**Triticum aestivum LOC123096060 – Serine hydroxymethyltransferase**

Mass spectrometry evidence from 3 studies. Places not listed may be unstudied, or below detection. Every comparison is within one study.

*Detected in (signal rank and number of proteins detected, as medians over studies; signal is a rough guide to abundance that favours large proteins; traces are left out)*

- leaf  rank 5 of 4100 (1 study)
- root  rank 290 of 6100 (1 study)

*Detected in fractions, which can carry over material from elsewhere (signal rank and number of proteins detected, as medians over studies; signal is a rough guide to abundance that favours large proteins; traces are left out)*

- leaf, chloroplasts  rank 27 of 550 (1 study)